**Amuc_0999 (Ribosome hibernation promoting factor), Akkermansia muciniphila [B2UQU2]**

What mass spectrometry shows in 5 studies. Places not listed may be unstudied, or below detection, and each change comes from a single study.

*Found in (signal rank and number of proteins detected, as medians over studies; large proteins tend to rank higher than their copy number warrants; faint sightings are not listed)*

• cultured cells  no. 88 of 710 (3 studies, 3 to 230)
• feces (Mus musculus with Bacteroides caecimuris with Akkermansia muciniphila)  no. 700 of 3900 (1 study)

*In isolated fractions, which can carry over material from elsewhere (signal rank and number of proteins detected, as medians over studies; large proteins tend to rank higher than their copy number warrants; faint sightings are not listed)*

• cultured cells, extracellular vesicles  no. 41 of 1200 (1 study)
• cultured cells, EV-free supernatant  no. 200 of 1000 (1 study)

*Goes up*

• feces of gnotobiotic mice colonized with Bacteroides caecimuris | added Akkermansia muciniphila vs Bacteroides caecimuris alone, in control mice | quantified only in wild type, +Akkermansia (n=6)
• feces of gnotobiotic mice colonized with Bacteroides caecimuris | added Akkermansia muciniphila vs Bacteroides caecimuris alone, in Hsp60-deleted mice | quantified only in Hsp60 deletion, +Akkermansia (n=6)

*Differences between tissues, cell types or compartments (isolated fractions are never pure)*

• secreted fractions of Akkermansia muciniphila culture medium | extracellular vesicles vs EV-free supernatant | 1.9-fold higher (n=3)